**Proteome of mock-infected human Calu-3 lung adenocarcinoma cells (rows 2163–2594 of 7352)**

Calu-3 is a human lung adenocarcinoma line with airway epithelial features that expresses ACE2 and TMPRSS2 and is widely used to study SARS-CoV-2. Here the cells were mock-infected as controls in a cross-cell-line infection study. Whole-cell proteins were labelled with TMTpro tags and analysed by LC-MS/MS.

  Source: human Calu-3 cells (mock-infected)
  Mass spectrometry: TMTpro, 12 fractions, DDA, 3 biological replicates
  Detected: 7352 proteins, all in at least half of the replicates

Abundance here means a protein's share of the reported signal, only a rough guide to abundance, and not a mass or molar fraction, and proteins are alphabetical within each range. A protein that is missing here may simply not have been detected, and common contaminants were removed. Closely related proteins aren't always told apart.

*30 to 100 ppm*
  AASS [Q9UDR5]
  ABAT [P80404]
  ABHD16A [O95870]
  ABLIM1 [O14639]
  ACADS [P16219]
  ACADSB [P45954]
  ACOT8 [O14734]
  ACSM3 [Q53FZ2]
  ACSS1 [Q9NUB1]
  AGO2 [Q9UKV8]
  AGPAT2 [O15120]
  AKAP9 [Q99996]
  AKR1C3 [P42330]
  ALDH16A1 [Q8IZ83]
  ALDH1A2 [O94788]
  ALG2 [Q9H553]
  ANO10 [Q9NW15]
  ANXA9 [O76027]
  AP1M1 [Q9BXS5]
  APEH [P13798]
  APOBEC3B [Q9UH17]
  APOOL [Q6UXV4]
  ARF6 [P62330]
  ARFGAP2 [Q8N6H7]
  ARFGEF2 [Q9Y6D5]
  ARFIP1 [P53367]
  ARHGEF2 [Q92974]
  ARID3A [Q99856]
  ARMCX3 [Q9UH62]
  ASCC3 [Q8N3C0]
  ASNS [P08243]
  ATP13A3 [Q9H7F0]
  ATP5ME [P56385]
  ATP5MF [P56134]
  ATP6AP2 [O75787]
  ATP6V0A2 [Q9Y487]
  ATP6V1H [Q9UI12]
  ATXN10 [Q9UBB4]
  B2M [P61769]
  BCAS2 [O75934]
  BCAT1 [P54687]
  BCKDHA [P12694]
  BCS1L [Q9Y276]
  BLMH [Q13867]
  BLVRB [P30043]
  BPNT2 [Q9NX62]
  BPTF [Q12830]
  BRI3BP [Q8WY22]
  C21orf33 [A0A0B4J2D5]
  CA2 [P00918]
  CAB39 [Q9Y376]
  CAMK2D [Q13557]
  CAPN6 [Q9Y6Q1]
  CARM1 [Q86X55]
  CARMIL1 [Q5VZK9]
  CARS1 [P49589]
  CCDC124 [Q96CT7]
  CCN1 [O00622]
  CCNK [O75909]
  CD276 [Q5ZPR3]
  CD81 [P60033]
  CDK2 [P24941]
  CDK7 [P50613]
  CENPF [P49454]
  CEP170 [Q5SW79]
  CERT1 [Q9Y5P4]
  CHCHD6 [Q9BRQ6]
  CHMP1A [Q9HD42]
  CHMP2B [Q9UQN3]
  CHMP3 [Q9Y3E7]
  CIAPIN1 [Q6FI81]
  CLASP1 [Q7Z460]
  CLPP [Q16740]
  CLU [P10909]
  CMPK1 [P30085]
  CMSS1 [Q9BQ75]
  CMTR1 [Q8N1G2]
  CNOT9 [Q92600]
  COA7 [Q96BR5]
  COL12A1 [Q99715]
  COPE [O14579]
  COPS5 [Q92905]
  COQ6 [Q9Y2Z9]
  COQ8B [Q96D53]
  COX15 [Q7KZN9]
  CPSF3 [Q9UKF6]
  CPSF4 [O95639]
  CRK [P46108]
  CRKL [P46109]
  CSRP1 [P21291]
  CTCF [P49711]
  CWC15 [Q9P013]
  CWC22 [Q9HCG8]
  CXADR [P78310]
  CYFIP1 [Q7L576]
  DCAF1 [Q9Y4B6]
  DCTN4 [Q9UJW0]
  DDAH2 [O95865]
  DDT [P30046]
  DDX19A [Q9NUU7]
  DDX20 [Q9UHI6]
  DDX28 [Q9NUL7]
  DHX8 [Q14562]
  DNAJB12 [Q9NXW2]
  DNAJB6 [O75190]
  DNAJC1 [Q96KC8]
  DNAJC5 [Q9H3Z4]
  DNAJC9 [Q8WXX5]
  DNPEP [Q9ULA0]
  DOCK7 [Q96N67]
  DPF2 [Q92785]
  DPY19L1 [Q2PZI1]
  DYNC1I2 [Q13409]
  DYNC1LI1 [Q9Y6G9]
  ECHDC1 [Q9NTX5]
  ECI2 [O75521]
  EED [O75530]
  EEF1E1 [O43324]
  EEFSEC [P57772]
  EI24 [O14681]
  EIF2B1 [Q14232]
  EIF4H [Q15056]
  ERCC3 [P19447]
  FAM83H [Q6ZRV2]
  FAU [P62861]
  FDX1 [P10109]
  FERMT2 [Q96AC1]
  FIS1 [Q9Y3D6]
  FMR1 [Q06787]
  FNBP1L [Q5T0N5]
  FOXRED1 [Q96CU9]
  FRRS1 [Q6ZNA5]
  FUCA2 [Q9BTY2]
  GADD45GIP1 [Q8TAE8]
  GAK [O14976]
  GALE [Q14376]
  GALNT7 [Q86SF2]
  GEMIN4 [P57678]
  GFM2 [Q969S9]
  GHDC [Q8N2G8]
  GLA [P06280]
  GM2A [P17900]
  GMDS [O60547]
  GNL1 [P36915]
  GNPDA1 [P46926]
  GNPTAB [Q3T906]
  GOSR1 [O95249]
  GOSR2 [O14653]
  GPAA1 [O43292]
  GRHPR [Q9UBQ7]
  GTF2F1 [P35269]
  GTF2H4 [Q92759]
  GTPBP10 [A4D1E9]
  GUSB [P08236]
  H2AX [P16104]
  H3C1 [P68431]
  HACD2 [Q6Y1H2]
  HARS1 [P12081]
  HBS1L [Q9Y450]
  HDGFL3 [Q9Y3E1]
  HDHD3 [Q9BSH5]
  HEBP1 [Q9NRV9]
  HEXIM1 [O94992]
  HLA-A [P04439]
  HLA-C [P10321]
  HMGN3 [Q15651]
  HNF1B [P35680]
  HSD17B2 [P37059]
  HSD17B7 [P56937]
  HSD17B8 [Q92506]
  HSDL1 [Q3SXM5]
  HSPBP1 [Q9NZL4]
  IL18 [Q14116]
  ILK [Q13418]
  INTS1 [Q8N201]
  INTS3 [Q68E01]
  ISYNA1 [Q9NPH2]
  KAT7 [O95251]
  KDM2A [Q9Y2K7]
  KIAA0319L [Q8IZA0]
  KIAA1671 [Q9BY89]
  KIF15 [Q9NS87]
  KIF20A [O95235]
  KIFBP [Q96EK5]
  KPNA6 [O60684]
  KYAT3 [Q6YP21]
  LAS1L [Q9Y4W2]
  LEO1 [Q8WVC0]
  LIMS1 [P48059]
  LIPA [P38571]
  LLGL2 [Q6P1M3]
  LPCAT3 [Q6P1A2]
  LRATD2 [Q96KN1]
  LUZP1 [Q86V48]
  LYPLA1 [O75608]
  LYPLA2 [O95372]
  LYZ [P61626]
  MACROH2A2 [Q9P0M6]
  MAD1L1 [Q9Y6D9]
  MAP2K1 [Q02750]
  MAPK4 [P31152]
  MBD2 [Q9UBB5]
  MBD3 [O95983]
  MBNL1 [Q9NR56]
  MBP [P02686]
  MFF [Q9GZY8]
  MLH1 [P40692]
  MME [P08473]
  MMS19 [Q96T76]
  MORF4L1 [Q9UBU8]
  MOV10 [Q9HCE1]
  MRPL14 [Q6P1L8]
  MRPL21 [Q7Z2W9]
  MRPL32 [Q9BYC8]
  MRPL4 [Q9BYD3]
  MRPL41 [Q8IXM3]
  MRPL47 [Q9HD33]
  MRPL53 [Q96EL3]
  MRPL57 [Q9BQC6]
  MRPS6 [P82932]
  MTA1 [Q13330]
  MTOR [P42345]
  MVD [P53602]
  MYO1F [O00160]
  NAA10 [P41227]
  NAGLU [P54802]
  NAPRT [Q6XQN6]
  NARS2 [Q96I59]
  NCAPG [Q9BPX3]
  NCBP2 [P52298]
  NDUFA5 [Q16718]
  NDUFB11 [Q9NX14]
  NDUFC2 [O95298]
  NDUFS4 [O43181]
  NDUFS5 [O43920]
  NEK7 [Q8TDX7]
  NELFA [Q9H3P2]
  NELFB [Q8WX92]
  NELFE [P18615]
  NENF [Q9UMX5]
  NFU1 [Q9UMS0]
  NGDN [Q8NEJ9]
  NLE1 [Q9NVX2]
  NME3 [Q13232]
  NOB1 [Q9ULX3]
  NTPCR [Q9BSD7]
  NUMB [P49757]
  NUP58 [Q9BVL2]
  NUTF2 [P61970]
  ODR4 [Q5SWX8]
  OGFR [Q9NZT2]
  ORC3 [Q9UBD5]
  OSTC [Q9NRP0]
  PALM2AKAP2 [Q9Y2D5]
  PAPSS1 [O43252]
  PARD3 [Q8TEW0]
  PARD6B [Q9BYG5]
  PARP14 [Q460N5]
  PATJ [Q8NI35]
  PAWR [Q96IZ0]
  PBDC1 [Q9BVG4]
  PBK [Q96KB5]
  PCID2 [Q5JVF3]
  PDAP1 [Q13442]
  PDE12 [Q6L8Q7]
  PEG10 [Q86TG7]
  PEX11B [O96011]
  PFAS [O15067]
  PFKFB2 [O60825]
  PGM3 [O95394]
  PHLDA1 [Q8WV24]
  PHYH [O14832]
  PI4KA [P42356]
  PIGU [Q9H490]
  PIR [O00625]
  PKP4 [Q99569]
  PLGRKT [Q9HBL7]
  PLK1 [P53350]
  PLPP2 [O43688]
  PNKP [Q96T60]
  PNO1 [Q9NRX1]
  POGLUT3 [Q7Z4H8]
  POLR1F [Q3B726]
  POLR2E [P19388]
  POLR2L [P62875]
  PON2 [Q15165]
  PPIG [Q13427]
  PPME1 [Q9Y570]
  PPP1R10 [Q96QC0]
  PPP2R1B [P30154]
  PPP3CA [Q08209]
  PPP6C [O00743]
  PPP6R3 [Q5H9R7]
  PRCP [P42785]
  PRKAG1 [P54619]
  PRKRA [O75569]
  PRPS2 [P11908]
  PSAT1 [Q9Y617]
  PSMD9 [O00233]
  PSME3IP1 [Q9GZU8]
  PTDSS1 [P48651]
  QDPR [P09417]
  QRSL1 [Q9H0R6]
  RAB12 [Q6IQ22]
  RAB22A [Q9UL26]
  RAB3GAP1 [Q15042]
  RAB8B [Q92930]
  RAB9A [P51151]
  RAP1A [P62834]
  RAP2B [P61225]
  RAVER1 [Q8IY67]
  RBBP5 [Q15291]
  RBM19 [Q9Y4C8]
  RBM42 [Q9BTD8]
  RBM47 [A0AV96]
  RBX1 [P62877]
  RCOR1 [Q9UKL0]
  RDH14 [Q9HBH5]
  RHEB [Q15382]
  RHOT2 [Q8IXI1]
  RIOX2 [Q8IUF8]
  RMDN3 [Q96TC7]
  RNPS1 [Q15287]
  RPRD2 [Q5VT52]
  RPS27 [P42677]
  RRAS [P10301]
  RRAS2 [P62070]
  RTN3 [O95197]
  S100A14 [Q9HCY8]
  SAP30BP [Q9UHR5]
  SAR1B [Q9Y6B6]
  SCAF11 [Q99590]
  SCAMP2 [O15127]
  SCRN1 [Q12765]
  SCYL1 [Q96KG9]
  SCYL2 [Q6P3W7]
  SEC23IP [Q9Y6Y8]
  SEC61A1 [P61619]
  SEPTIN11 [Q9NVA2]
  SF3B6 [Q9Y3B4]
  SGTA [O43765]
  SH3BGRL [O75368]
  SH3BGRL3 [Q9H299]
  SHMT1 [P34896]
  SHROOM3 [Q8TF72]
  SHTN1 [A0MZ66]
  SLC16A1 [P53985]
  SLC25A12 [O75746]
  SLC25A20 [O43772]
  SLC25A4 [P12235]
  SLC35A4 [L0R6Q1]
  SLC38A1 [Q9H2H9]
  SLC4A1AP [Q9BWU0]
  SLK [Q9H2G2]
  SMNDC1 [O75940]
  SNRPE [P62304]
  SNTB2 [Q13425]
  SNX3 [O60493]
  SPECC1 [Q5M775]
  SPEN [Q96T58]
  SPOUT1 [Q5T280]
  SPTBN2 [O15020]
  SREK1 [Q8WXA9]
  SRFBP1 [Q8NEF9]
  SRI [P30626]
  SRP9 [P49458]
  SRSF11 [Q05519]
  STOM [P27105]
  STRBP [Q96SI9]
  STX12 [Q86Y82]
  STX4 [Q12846]
  SUN2 [Q9UH99]
  SUZ12 [Q15022]
  SYPL1 [Q16563]
  TASOR [Q9UK61]
  TBXAS1 [P24557]
  TCAF1 [Q9Y4C2]
  TCEA1 [P23193]
  TDRKH [Q9Y2W6]
  TELO2 [Q9Y4R8]
  TEX264 [Q9Y6I9]
  TFB2M [Q9H5Q4]
  TFIP11 [Q9UBB9]
  TGFBI [Q15582]
  THOC6 [Q86W42]
  THYN1 [Q9P016]
  TIMM21 [Q9BVV7]
  TIMM23 [O14925]
  TIMM9 [Q9Y5J7]
  TMBIM1 [Q969X1]
  TMCO1 [Q9UM00]
  TMEM126A [Q9H061]
  TMEM70 [Q9BUB7]
  TNPO3 [Q9Y5L0]
  TPP1 [O14773]
  TRIP10 [Q15642]
  TRIP13 [Q15645]
  TRMT1L [Q7Z2T5]
  TSNAX [Q99598]
  TSPAN3 [O60637]
  TUBA1C [Q9BQE3]
  TUBB3 [Q13509]
  TUBB4B [P68371]
  TXNDC17 [Q9BRA2]
  TXNL4A [P83876]
  UACA [Q9BZF9]
  UBA3 [Q8TBC4]
  UBE2K [P61086]
  UBE2Z [Q9H832]
  UFD1 [Q92890]
  UFM1 [P61960]
  UHRF1 [Q96T88]
  URB1 [O60287]
  USP9X [Q93008]
  UTP25 [Q68CQ4]
  VARS2 [Q5ST30]
  VPS45 [Q9NRW7]
  VPS4B [O75351]
  WDFY1 [Q8IWB7]
  WDR74 [Q6RFH5]
  WLS [Q5T9L3]
  WRNIP1 [Q96S55]
  XAB2 [Q9HCS7]
  XRCC4 [Q13426]
  YIPF4 [Q9BSR8]
  YTHDC1 [Q96MU7]
  YTHDF1 [Q9BYJ9]
  ZC3H4 [Q9UPT8]
  ZCCHC8 [Q6NZY4]
  ZNF185 [O15231]
  ZNF765 [Q7L2R6]
  ZNHIT6 [Q9NWK9]